Use1 Vesicle transport protein USE1, Mus musculus

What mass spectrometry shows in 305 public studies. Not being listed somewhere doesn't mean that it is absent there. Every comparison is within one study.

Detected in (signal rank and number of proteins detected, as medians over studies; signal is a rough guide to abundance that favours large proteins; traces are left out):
• RAW264.7 cells (Mus musculus with Streptococcus suis): #75 of 2800 (1 study)
• bone marrow-derived dendritic cells: #270 of 3200 (1 study)
• Th17 cells: #1500 of 6000 (1 study)
• Paneth cells (Mus musculus with Salmonella enterica): #1300 of 4600 (1 study)
• mini-oocytes: #1600 of 6000 (1 study)
• pancreas: #1800 of 7400 (2 studies, 1700 to 1900)
• late 1-cell embryo: #1600 of 5200 (2 studies, 1500 to 1600)
• MII oocytes: #1600 of 5200 (2 studies, 1500 to 1600)
• gastric epithelial cells: #1400 of 4400 (1 study)
• Paneth cells: #1500 of 4600 (1 study)
• subcutaneous adipose tissue: #2200 of 8700 (1 study)
• quadriceps muscle: #1600 of 4200 (2 studies, 1400 to 1700)
• visceral adipose tissue: #2300 of 8700 (1 study)
• tendon: #1200 of 2300 (1 study)
• muscle-tendon junction: #1500 of 3400 (1 study)
• oocytes: #1500 of 3600 (5 studies, 810 to 2300)
• late 2-cell embryo: #1900 of 5200 (2 studies, 1700 to 2100)
• bone marrow inflammatory monocytes: #2200 of 6700 (1 study)
• pancreatic islets: #2200 of 7200 (4 studies, 2200 to 2300)
• Neuro-2a cells: #2300 of 6900 (3 studies, 1800 to 3200)
• colon epithelial cells: #2200 of 5800 (4 studies, 860 to 3900)
• small intestine epithelium: #2100 of 4900 (1 study)
• intestinal crypts: #1800 of 3800 (2 studies, 1300 to 2300)
• full-grown oocytes: #1900 of 3800 (2 studies, 1700 to 2100)
• hepatocytes: #2500 of 6600 (3 studies, 1500 to 3500)
• round spermatids: #2400 of 6100 (2 studies, 2300 to 2600)
• GT1-7 cells: #1900 of 3700 (1 study)
• embryonic stem cells: #2300 of 5100 (22 studies, middle half 2100 to 3000)
• heart left ventricle: #2300 of 5000 (3 studies, 2200 to 3200)
• primary neurons: #3100 of 9200 (1 study)
• macrophages: #2400 of 5500 (2 studies, 2300 to 2500)
• Hoxb8-derived macrophages: #2400 of 5100 (2 studies, 2000 to 2700)
• brain endothelial cells: #2500 of 5500 (3 studies, 2000 to 3800)
• embryo: #2500 of 5400 (2 studies, 1800 to 3200)
• C2C12 myotubes: #2500 of 5300 (2 studies, 1500 to 3500)
• activated B cells: #3000 of 7800 (2 studies, 2800 to 3300)
• lymph node T cells: #2900 of 7000 (1 study)
• spinal cord stem cell cultures: #3100 of 7700 (1 study)
• testis: #3000 of 7200 (5 studies, 1600 to 3900)
• immortalized macrophages: #2500 of 4900 (1 study)
• embryonic fibroblasts: #2900 of 6600 (12 studies, middle half 1700 to 3400)
• skeletal muscle: #2600 of 5200 (4 studies, 1900 to 3200)
• colon epithelium (Mus musculus with Citrobacter rodentium): #2800 of 6300 (1 study)
• jejunum: #3100 of 7600 (2 studies, 1700 to 4600)
• cancer-associated fibroblasts: #2700 of 5500 (1 study)
• primary hepatocytes: #2600 of 4900 (2 studies, 2400 to 2700)
• glomerulus: #2900 of 6200 (4 studies, 2200 to 4100)
• brown adipose tissue: #2800 of 6000 (5 studies, 1500 to 4000)
• forebrain excitatory neurons: #2500 of 4700 (1 study)
• Th2 cells: #3100 of 7200 (2 studies, 2600 to 3700)
• adipose tissue: #3000 of 6500 (1 study)
• fibroblasts: #3300 of 7900 (1 study)
• NSC-34 cells: #3000 of 6300 (1 study)
• B16 cells: #2800 of 5600 (1 study)
• spermatocytes: #3100 of 7000 (1 study)
• splenic red pulp macrophages: #3000 of 6400 (1 study)
• intestine: #2900 of 6000 (4 studies, 1500 to 3600)
• J774A.1 cells: #2900 of 5900 (1 study)
• BMA3.1A7 cells: #2800 of 5500 (1 study)
• soleus muscle: #2700 of 5000 (3 studies, 2700 to 3300)
• B16-F10 cells: #3300 of 7400 (1 study)
• colon: #3500 of 8200 (4 studies, 3000 to 4100)
• KP-1 cells: #2300 of 3600 (1 study)
• RAW264.7 cells: #3100 of 6200 (1 study)
• hematopoietic progenitor cells: #3200 of 6600 (1 study)
• bone marrow-derived macrophages: #3100 of 6300 (5 studies, 2600 to 4500)
• gonadal white adipocytes: #3500 of 7600 (1 study)
• tenocytes: #3100 of 6200 (1 study)
• induced regulatory T cells: #2400 of 3800 (1 study)
• sublingual gland: #2500 of 3900 (1 study)
• spinal cord macrophages: #3700 of 8400 (1 study)
• N9 microglia: #3200 of 6300 (1 study)
• blastocyst: #2900 of 5100 (2 studies)
• peritoneal macrophages: #3300 of 6800 (1 study)
• spermatogonia: #3500 of 7300 (1 study)
• pancreatic cancer cells: #3400 of 7100 (1 study)
• KPK cells: #2500 of 3700 (1 study)
• left atrium: #3000 of 5300 (2 studies, 2600 to 3400)
• CD8+ T cells: #3400 of 6800 (11 studies, middle half 2300 to 3600)
• colon (Mus musculus with Citrobacter rodentium): #2900 of 4700 (1 study)
• MutuDC cells: #3400 of 6400 (1 study)
• right ventricle: #3000 of 4900 (3 studies, 2900 to 3200)
• liver: #3200 of 6000 (36 studies, middle half 2800 to 3600)
• lung: #3800 of 8200 (6 studies, 2000 to 4700)
• activated CD4+ T cells: #2900 of 4800 (1 study)
• NIH-3T3 cells: #3500 of 6800 (2 studies, 2400 to 4600)
• cardiac outflow tract: #3300 of 6200 (1 study)
• sciatic nerve: #3600 of 7100 (2 studies, 3400 to 3800)
• epididymal white adipose tissue: #3100 of 5500 (4 studies, 2900 to 4600)
• Hoxb8-derived neutrophils: #2700 of 3900 (1 study)
• mast cells: #3500 of 6600 (1 study)
• calvarial osteoblasts: #3000 of 4800 (1 study)
• cytotoxic T cells: #3500 of 6400 (4 studies, 3000 to 3800)
• left ventricle: #3000 of 4900 (4 studies, 2500 to 3400)
• immortalized bone marrow-derived macrophages: #3200 of 5600 (2 studies, 3000 to 3500)
• right atrium: #3200 of 5500 (2 studies, 3000 to 3500)
• primary myoblasts: #3100 of 5000 (2 studies, 2600 to 3600)
• femur: #3500 of 6200 (1 study)
• dorsal root ganglion: #3900 of 7900 (3 studies, 3100 to 4800)
• peritoneal exudate cells: #3000 of 4700 (1 study)
• pericytes: #3200 of 5000 (1 study)
• pluripotent stem cells: #3700 of 7000 (1 study)
• cortical neurons: #3600 of 6500 (4 studies, 2900 to 4500)
• hypothalamus: #3700 of 6600 (2 studies, 3500 to 3800)
• Hoxb8 progenitor cells: #3100 of 4800 (1 study)
• forearm bone: #3600 of 6400 (1 study)
• heart: #3400 of 5500 (9 studies, middle half 3300 to 3700)
• skin fibroblasts: #3400 of 5400 (1 study)
• striatum: #4100 of 7800 (3 studies, 3500 to 4400)
• MEF cells: #3300 of 5100 (1 study)
• blood myeloid cells: #3600 of 6000 (1 study)
• B cells: #3800 of 6800 (2 studies, 3700 to 4000)
• pelvis: #3600 of 6100 (1 study)
• CD4+ T cells: #3900 of 7100 (5 studies, 1900 to 4600)
• liver sinusoidal endothelial cells: #3800 of 6500 (1 study)
• cortical astrocytes: #3800 of 6500 (1 study)
• thymus: #4200 of 7900 (2 studies, 4100 to 4200)
• retina: #3900 of 6700 (4 studies, 2100 to 5000)
• BV-2 cells: #3700 of 6200 (3 studies, 3000 to 3700)
• liver-recruited macrophages: #3200 of 4600 (1 study)
• spleen: #4300 of 8200 (6 studies, 2800 to 5100)
• pancreatic cancer organoids: #3400 of 5100 (1 study)
• stomach: #4200 of 7700 (3 studies, 4100 to 4600)
• C2C12 cells: #4100 of 7200 (1 study)
• MIN6 cells: #4400 of 8300 (1 study)
• hepatoma cells: #4500 of 8600 (1 study)
• gastruloids: #3600 of 5500 (1 study)
• brain: #4200 of 7600 (9 studies, middle half 3700 to 4800)
• thalamus: #4600 of 8800 (1 study)
• thoracic aorta: #4300 of 7900 (1 study)
• astrocytes: #3600 of 5500 (1 study)
• glomeruli: #4900 of 9700 (1 study)
• IMG microglial cells: #4400 of 7700 (2 studies, 4100 to 4600)
• LM3 cells: #3800 of 5800 (1 study)
• microglia: #4000 of 6300 (7 studies, 3100 to 4400)
• blood progenitor cells: #4600 of 8300 (1 study)
• intestinal epithelial cells: #4300 of 7300 (1 study)
• lung tumor: #3800 of 5500 (1 study)
• head: #3900 of 5800 (1 study)
• diaphragm: #4000 of 6100 (1 study)
• kidney tubules: #4100 of 6600 (1 study)
• T cells: #4200 of 6800 (2 studies, 4100 to 4300)
• MH22a cells: #4100 of 6300 (1 study)
• cultured microglia: #4300 of 7000 (1 study)
• kidney: #4500 of 7400 (5 studies, 3400 to 5100)
• Ba/F3 cells: #3900 of 5700 (1 study)
• E0771 cells: #4000 of 6000 (1 study)
• gonadal adipose tissue: #4200 of 6400 (1 study)
• cerebellum: #4400 of 6800 (2 studies)
• subcutaneous white adipose tissue: #4200 of 6100 (3 studies, 3700 to 4900)
• ileum: #4200 of 6100 (1 study)
• lung fibroblasts: #4500 of 7100 (1 study)
• podocytes: #4700 of 7400 (1 study)
• ML-1 cells: #4600 of 7000 (1 study)
• somites: #4800 of 7500 (1 study)
• kidney glomerulus: #5200 of 8800 (1 study)
• hippocampus: #4800 of 7300 (1 study)
• anterior presomitic mesoderm: #4900 of 7500 (1 study)
• posterior presomitic mesoderm: #5000 of 7800 (1 study)
• cerebral cortex: #4600 of 6600 (3 studies, 3100 to 4800)
• ovary: #5000 of 7900 (1 study)
• hippocampal neurons: #5600 of 8000 (1 study)

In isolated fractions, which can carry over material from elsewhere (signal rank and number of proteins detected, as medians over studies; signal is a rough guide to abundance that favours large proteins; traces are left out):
• brain microvessels, microvascular fragments: #590 of 9100 (1 study)
• brain and spinal cord, myelin: #520 of 4400 (1 study)
• heart, decellularized extracellular matrix: #580 of 2600 (1 study)
• bone marrow, membranes: #2100 of 8500 (1 study)
• embryonic stem cells, chromatin: #2200 of 7900 (1 study)

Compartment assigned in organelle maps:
• endoplasmic reticulum and golgi apparatus: E14TG2a cells
• endoplasmic reticulum: cortical neurons

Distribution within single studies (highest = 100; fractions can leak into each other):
• left ventricle 100, right ventricle 66, left atrium 49, right atrium 46
• microglia 100, BV-2 cells 87, cultured microglia 47
• fractions of neural stem cells: nucleus 100, whole 93, cytosol 30

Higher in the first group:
• CD19+ B cells sorted from lymph nodes of adult C57BL/6 mice; LPS and IL-4 (24 h) vs naive: 1.6× (n=3)
• primary CD4+ T cells from mice transduced with an empty vector; CD3/CD28 activation for 24 h vs non-stimulated, empty vector: 1.5× (n=4)
• primary CD4+ T cells from mice transduced with an empty vector; CD3/CD28 activation for 48 h vs non-stimulated, empty vector: 1.6× (n=4)
• CD8+ T cells from wild-type mice; CD3/CD28 stimulation for 48 h vs not stimulated, Foxk1 knockout: 2.1× (n=4)
• mouse embryonic fibroblasts and early iPSC colonies during reprogramming with Yamanaka factors; CYLD-deficient vs wild-type, day 4 of reprogramming: 1.7× (n=3)
• mouse embryonic stem cells (E14TG2a) differentiated towards epiblast-like cells; 24 h of epiblast-like cell induction vs untreated: 2.8× (n=4)
• mouse embryonic stem cells (E14TG2a) differentiated towards epiblast-like cells; 48 h of epiblast-like cell induction vs untreated: 2.3× (n=4)
• mouse E14Tg2a embryonic stem cells; serum/LIF steady state vs 2iL ground state: 1.5× (n=3)
• mouse E14Tg2a embryonic stem cells; 2iL to serum/LIF for 1 day vs 2iL: 1.8× (n=3)
• hearts of mice; Rbm20-R636Q homozygous (DCM) vs wild type, both given PBS: 1.5× (n=4)
• NP-40 soluble fraction of left ventricles of 14-17 week old mice; Rbm20 R636Q knock-in vs wild type: 1.3× (n=6)
• liver of mice; advanced NASH (fibrotic) vs normal: 1.6× (n=8)
• cytoplasmic fraction of livers from 3-month-old C57BL/6 mice; hepatocyte-specific Atg7 knockout vs control: 1.9×
• cytoplasmic fraction of livers from 3-month-old C57BL/6 mice; hepatocyte Atg7 knockout with p62 S351A vs control: 1.9×
• cytoplasmic fraction of livers from 3-month-old C57BL/6 mice; hepatocyte Atg7 knockout with p62 T352A vs control: 1.8×
• neural stem cells differentiated in culture from mouse E14 embryonic stem cells; Mettl9 knockout vs wild type: 1.7× (n=3)
• oocytes isolated from mouse ovaries; postnatal day 5 vs day 2: 1.6× (n=6)
• primary myoblasts isolated from mouse gastrocnemius muscle and expanded in culture; ERK inhibitor (24 h) vs DMSO: 2.2× (n=3)
• subcutaneous white adipose tissue of adult male C57BL/6 mice; high-fat diet vs control diet: 2.1× (n=6)

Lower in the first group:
• mouse E14Tg2a embryonic stem cells; epiblast-like stem cells (72 h) vs 2iL ground state: 1.6× (n=3)
• mouse E14Tg2a embryonic stem cells; PD0325901 only (CHIR99021 withdrawn) for 3 days vs 2iL: 1.6× (n=3)
• medium conditioned for 24 h by gonadal white adipose tissue adipocytes from high-fat-diet-fed mice; medium from Atg7 knockout adipocytes vs medium from wild type adipocytes, both on high-fat diet: 1.5× (n=4)
• heart tissue of mice; heterozygous Chchd10 mutant knock-in vs wild type: 1.8× (n=4)

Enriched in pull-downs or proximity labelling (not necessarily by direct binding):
• anti-FLAG pull-downs from Eif4a2-knockout mouse embryonic stem cells; FLAG-Eif4a2 PTC pull-down vs empty FLAG vector: 2.8× (n=3)

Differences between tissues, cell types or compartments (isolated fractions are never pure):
• Mus musculus nuclear extract; kidney vs liver, ZT10: 2.5× lower (n=3)
• heart tissue of mice; left atrium vs left ventricle: 1.9× lower (n=3)
• Mus musculus; liver vs brain: 1.4× higher (n=2)
• mouse neural stem cells; nucleus vs cytosol: 3× higher (n=4)

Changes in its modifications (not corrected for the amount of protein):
• S167 phosphorylation (Q9CQ56): mouse 3T3-L1 adipocytes differentiated in culture; insulin (100 nM, 10 min) vs no insulin, in MPQ-treated cells: 3.5× higher (n=4)